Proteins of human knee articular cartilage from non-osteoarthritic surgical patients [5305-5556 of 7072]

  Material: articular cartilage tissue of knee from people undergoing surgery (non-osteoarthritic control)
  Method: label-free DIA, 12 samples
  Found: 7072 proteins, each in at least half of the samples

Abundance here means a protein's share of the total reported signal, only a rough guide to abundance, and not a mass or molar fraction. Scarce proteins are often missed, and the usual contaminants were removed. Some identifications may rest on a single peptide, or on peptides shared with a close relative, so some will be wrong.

5305. ABCA1 — 5.9 ppm
5306. ATG2B — 5.9 ppm, found in 11 of 12
5307. REEP3 — 5.9 ppm, found in 11 of 12
5308. DIPK2A — 5.9 ppm
5309. AFDN — 5.9 ppm
5310. UNC13B — 5.9 ppm, found in 10 of 12
5311. CTR9 — 5.9 ppm, found in 11 of 12
5312. MFN1 — 5.9 ppm
5313. INPP4B — 5.9 ppm, found in 10 of 12
5314. MARK2 — 5.9 ppm
5315. RCOR3 — 5.9 ppm, found in 9 of 12
5316. HMCN1 — 5.9 ppm
5317. UBE2J1 — 5.9 ppm, found in 10 of 12
5318. MOSPD2 — 5.9 ppm
5319. SEPSECS — 5.9 ppm, found in 11 of 12
5320. SEMA7A — 5.9 ppm, found in 11 of 12
5321. WDR3 — 5.9 ppm, found in 11 of 12
5322. SLC12A7 — 5.9 ppm, found in 10 of 12
5323. MAK16 — 5.9 ppm, found in 9 of 12
5324. SQSTM1 — 5.9 ppm
5325. CLDN5 — 5.9 ppm, found in 8 of 12
5326. XPC — 5.8 ppm, found in 11 of 12
5327. CSTF3 — 5.8 ppm
5328. KIF3B — 5.8 ppm, found in 6 of 12
5329. BSCL2 — 5.8 ppm, found in 11 of 12
5330. INTS4 — 5.8 ppm, found in 10 of 12
5331. FLRT2 — 5.8 ppm, found in 9 of 12
5332. NXN — 5.8 ppm
5333. NFYC — 5.8 ppm, found in 11 of 12
5334. SRGAP2 — 5.8 ppm
5335. NEXN — 5.8 ppm, found in 11 of 12
5336. COG1 — 5.8 ppm
5337. RRP1B — 5.8 ppm, found in 11 of 12
5338. CHCHD2P9/CHCHD2 — 5.8 ppm, found in 11 of 12
5339. DAAM1 — 5.8 ppm
5340. EMC10 — 5.8 ppm, found in 8 of 12
5341. FOCAD — 5.8 ppm, found in 11 of 12
5342. CPS1 — 5.8 ppm, found in 11 of 12
5343. GPHN — 5.8 ppm
5344. PARP14 — 5.8 ppm
5345. PARP10 — 5.8 ppm, found in 11 of 12
5346. KIF1B — 5.8 ppm, found in 11 of 12
5347. GCC2 — 5.8 ppm, found in 11 of 12
5348. UST — 5.8 ppm, found in 11 of 12
5349. ADAM15 — 5.8 ppm
5350. ADAMTSL2 — 5.8 ppm, found in 10 of 12
5351. FBLIM1 — 5.8 ppm
5352. PLEKHF1 — 5.8 ppm, found in 8 of 12
5353. RNASEL — 5.8 ppm, found in 10 of 12
5354. SLC8A1 — 5.8 ppm, found in 10 of 12
5355. KLHL42 — 5.8 ppm, found in 8 of 12
5356. DHODH — 5.8 ppm, found in 11 of 12
5357. SIPA1L1 — 5.8 ppm, found in 11 of 12
5358. CD163L1 — 5.8 ppm, found in 8 of 12
5359. GTF3C4 — 5.8 ppm, found in 11 of 12
5360. KDM4B — 5.8 ppm, found in 8 of 12
5361. USP25 — 5.8 ppm, found in 9 of 12
5362. EPHA2 — 5.7 ppm, found in 9 of 12
5363. THNSL1 — 5.7 ppm
5364. ARVCF — 5.7 ppm
5365. TBPL1 — 5.7 ppm, found in 8 of 12
5366. GSK3B — 5.7 ppm
5367. WIPI1 — 5.7 ppm
5368. RIN1 — 5.7 ppm, found in 11 of 12
5369. RTN1 — 5.7 ppm
5370. PRKAB2 — 5.7 ppm
5371. LRRC1 — 5.7 ppm
5372. GRWD1 — 5.7 ppm
5373. RASGRF2 — 5.7 ppm, found in 10 of 12
5374. ARHGEF40 — 5.7 ppm
5375. ASCC2 — 5.7 ppm
5376. STX18 — 5.7 ppm
5377. S1PR1 — 5.7 ppm, found in 11 of 12
5378. FCHSD1 — 5.7 ppm, found in 10 of 12
5379. PRRC2C — 5.7 ppm, found in 11 of 12
5380. USP6NL — 5.7 ppm, found in 10 of 12
5381. PCDHGC3 — 5.7 ppm
5382. INTS10 — 5.7 ppm, found in 9 of 12
5383. INPP5F — 5.7 ppm, found in 9 of 12
5384. ACCS — 5.7 ppm, found in 10 of 12
5385. B4GALT1 — 5.7 ppm
5386. DDX50 — 5.7 ppm
5387. NOL11 — 5.7 ppm
5388. TRIM56 — 5.7 ppm, found in 10 of 12
5389. TAOK3 — 5.7 ppm
5390. CTDP1 — 5.7 ppm, found in 11 of 12
5391. MAPK13 — 5.7 ppm, found in 8 of 12
5392. ARHGAP21 — 5.7 ppm, found in 11 of 12
5393. BTC — 5.7 ppm, found in 8 of 12
5394. SLC4A2 — 5.7 ppm, found in 10 of 12
5395. TPPP — 5.7 ppm, found in 8 of 12
5396. XRCC4 — 5.6 ppm, found in 11 of 12
5397. HNRNPLL — 5.6 ppm, found in 11 of 12
5398. NELFE — 5.6 ppm
5399. SYNJ1 — 5.6 ppm, found in 11 of 12
5400. HCCS — 5.6 ppm, found in 11 of 12
5401. RGS3 — 5.6 ppm
5402. RILP — 5.6 ppm, found in 9 of 12
5403. HPS5 — 5.6 ppm, found in 10 of 12
5404. LYAR — 5.6 ppm
5405. DYRK1A — 5.6 ppm, found in 9 of 12
5406. SSU72 — 5.6 ppm, found in 9 of 12
5407. GALNS — 5.6 ppm
5408. RAB3IL1 — 5.6 ppm, found in 9 of 12
5409. SEC23B — 5.6 ppm
5410. ANKMY2 — 5.6 ppm, found in 10 of 12
5411. MTFR1L — 5.6 ppm, found in 11 of 12
5412. NOB1 — 5.6 ppm, found in 10 of 12
5413. NUP160 — 5.6 ppm, found in 11 of 12
5414. KATNA1 — 5.6 ppm
5415. CYTH4 — 5.6 ppm, found in 9 of 12
5416. FAM107B — 5.6 ppm, found in 10 of 12
5417. DHX16 — 5.6 ppm
5418. COQ10B — 5.6 ppm, found in 9 of 12
5419. SAMD4A — 5.6 ppm, found in 9 of 12
5420. CDC40 — 5.6 ppm, found in 10 of 12
5421. INPPL1 — 5.6 ppm
5422. DNAJC17 — 5.6 ppm, found in 10 of 12
5423. HDAC3 — 5.6 ppm
5424. FAM91A1 — 5.6 ppm, found in 11 of 12
5425. TBC1D2 — 5.6 ppm, found in 9 of 12
5426. RNF20 — 5.6 ppm, found in 11 of 12
5427. PDCL — 5.6 ppm, found in 11 of 12
5428. UBAP2L — 5.6 ppm
5429. GASK1B — 5.5 ppm
5430. SGK3 — 5.5 ppm, found in 9 of 12
5431. MYCBP2 — 5.5 ppm
5432. COX15 — 5.5 ppm, found in 9 of 12
5433. UBQLN4 — 5.5 ppm
5434. LPIN1 — 5.5 ppm, found in 11 of 12
5435. NUP210 — 5.5 ppm, found in 10 of 12
5436. CNOT2 — 5.5 ppm
5437. SUPT6H — 5.5 ppm
5438. PLIN5 — 5.5 ppm, found in 11 of 12
5439. THG1L — 5.5 ppm, found in 11 of 12
5440. TRIM4 — 5.5 ppm, found in 10 of 12
5441. ZER1 — 5.5 ppm
5442. POLR2L — 5.5 ppm, found in 9 of 12
5443. PRKAG2 — 5.5 ppm
5444. S1PR2 — 5.5 ppm, found in 9 of 12
5445. FAM120B — 5.5 ppm
5446. RAB30 — 5.5 ppm, found in 11 of 12
5447. CDS2 — 5.5 ppm
5448. RHOBTB3 — 5.5 ppm, found in 9 of 12
5449. SEMA4B — 5.5 ppm
5450. B3GAT3 — 5.5 ppm
5451. MPHOSPH10 — 5.5 ppm, found in 11 of 12
5452. PIK3R4 — 5.5 ppm, found in 11 of 12
5453. DDX27 — 5.5 ppm
5454. OSCAR — 5.5 ppm
5455. CDC42BPA — 5.5 ppm
5456. EPB41L5 — 5.5 ppm, found in 11 of 12
5457. HBS1L — 5.5 ppm
5458. TMEM222 — 5.5 ppm, found in 11 of 12
5459. RNASE3 — 5.5 ppm, found in 6 of 12
5460. FES — 5.5 ppm, found in 10 of 12
5461. PAPOLA — 5.5 ppm, found in 11 of 12
5462. SMPD1 — 5.5 ppm
5463. ARL2BP — 5.5 ppm, found in 10 of 12
5464. SIRT5 — 5.4 ppm, found in 9 of 12
5465. WDR45 — 5.4 ppm, found in 10 of 12
5466. CDNF — 5.4 ppm, found in 8 of 12
5467. VIPAS39 — 5.4 ppm
5468. ZSCAN18 — 5.4 ppm, found in 7 of 12
5469. CAPN5 — 5.4 ppm
5470. LRBA — 5.4 ppm
5471. ATAD1 — 5.4 ppm
5472. ZC3HAV1L — 5.4 ppm
5473. MSH6 — 5.4 ppm
5474. KLHL22 — 5.4 ppm, found in 10 of 12
5475. RAF1 — 5.4 ppm, found in 10 of 12
5476. AGPAT4 — 5.4 ppm
5477. EXTL2 — 5.4 ppm, found in 9 of 12
5478. MCM6 — 5.4 ppm, found in 9 of 12
5479. BACC1 — 5.4 ppm
5480. TBC1D10B — 5.4 ppm
5481. AUP1 — 5.4 ppm, found in 11 of 12
5482. FPGT — 5.4 ppm
5483. TOMM34 — 5.4 ppm
5484. NDE1 — 5.4 ppm, found in 10 of 12
5485. GPALPP1 — 5.4 ppm, found in 9 of 12
5486. MINDY1 — 5.4 ppm, found in 7 of 12
5487. FNBP1L — 5.4 ppm, found in 10 of 12
5488. ITGB8 — 5.4 ppm, found in 6 of 12
5489. GRK6 — 5.4 ppm, found in 9 of 12
5490. UBP1 — 5.4 ppm, found in 10 of 12
5491. KCMF1 — 5.4 ppm, found in 8 of 12
5492. LPXN — 5.4 ppm, found in 7 of 12
5493. GTPBP6 — 5.4 ppm, found in 6 of 12
5494. SFT2D2 — 5.4 ppm, found in 7 of 12
5495. POU2F1 — 5.4 ppm, found in 7 of 12
5496. CLASP2 — 5.3 ppm
5497. FKBP14 — 5.3 ppm, found in 8 of 12
5498. WDR24 — 5.3 ppm, found in 6 of 12
5499. MTMR12 — 5.3 ppm, found in 11 of 12
5500. ANKRD35 — 5.3 ppm, found in 9 of 12
5501. WDR36 — 5.3 ppm
5502. LDAH — 5.3 ppm, found in 11 of 12
5503. IRAK4 — 5.3 ppm
5504. MMRN1 — 5.3 ppm
5505. SMARCA1 — 5.3 ppm, found in 10 of 12
5506. CTCF — 5.3 ppm, found in 8 of 12
5507. AKAP13 — 5.3 ppm
5508. GRAMD4 — 5.3 ppm
5509. NMD3 — 5.3 ppm
5510. LRRC8A — 5.3 ppm
5511. ATG2A — 5.3 ppm, found in 7 of 12
5512. CLMN — 5.3 ppm, found in 11 of 12
5513. PLXNA2 — 5.3 ppm, found in 9 of 12
5514. SNRPC — 5.3 ppm, found in 11 of 12
5515. TAF7 — 5.3 ppm, found in 9 of 12
5516. PCIF1 — 5.3 ppm, found in 11 of 12
5517. TARS2 — 5.3 ppm
5518. NCOR2 — 5.3 ppm, found in 10 of 12
5519. MSRB3 — 5.3 ppm, found in 8 of 12
5520. CCDC92 — 5.3 ppm, found in 11 of 12
5521. RNASEH2B — 5.3 ppm
5522. SMARCD1 — 5.3 ppm, found in 9 of 12
5523. DNTTIP2 — 5.3 ppm, found in 11 of 12
5524. LTN1 — 5.3 ppm, found in 11 of 12
5525. CFDP1 — 5.3 ppm
5526. MFAP1 — 5.3 ppm
5527. TENM4 — 5.2 ppm, found in 7 of 12
5528. GPR180 — 5.2 ppm, found in 10 of 12
5529. RNF31 — 5.2 ppm, found in 11 of 12
5530. DOCK9 — 5.2 ppm
5531. RAB7B — 5.2 ppm
5532. TECPR2 — 5.2 ppm, found in 8 of 12
5533. USP11 — 5.2 ppm
5534. PPP4R1 — 5.2 ppm
5535. HEATR1 — 5.2 ppm, found in 11 of 12
5536. AGO3 — 5.2 ppm
5537. NUDCD3 — 5.2 ppm
5538. PAK1IP1 — 5.2 ppm, found in 10 of 12
5539. FARS2 — 5.2 ppm, found in 10 of 12
5540. OBSL1 — 5.2 ppm, found in 9 of 12
5541. ZNG1B/ZNG1A — 5.2 ppm, found in 10 of 12
5542. PRMT9 — 5.2 ppm, found in 6 of 12
5543. SOX9 — 5.2 ppm
5544. CYLD — 5.2 ppm, found in 9 of 12
5545. PEBP4 — 5.2 ppm, found in 9 of 12
5546. TACC2 — 5.2 ppm, found in 11 of 12
5547. RBL2 — 5.2 ppm, found in 7 of 12
5548. WDR75 — 5.2 ppm, found in 10 of 12
5549. HEXIM1 — 5.2 ppm, found in 8 of 12
5550. SLC35F6 — 5.2 ppm, found in 7 of 12
5551. PRKCB — 5.2 ppm, found in 11 of 12
5552. RFC1 — 5.2 ppm, found in 11 of 12
5553. CC2D1B — 5.2 ppm
5554. MAEA — 5.2 ppm, found in 9 of 12
5555. NCALD — 5.2 ppm, found in 10 of 12
5556. STX16 — 5.2 ppm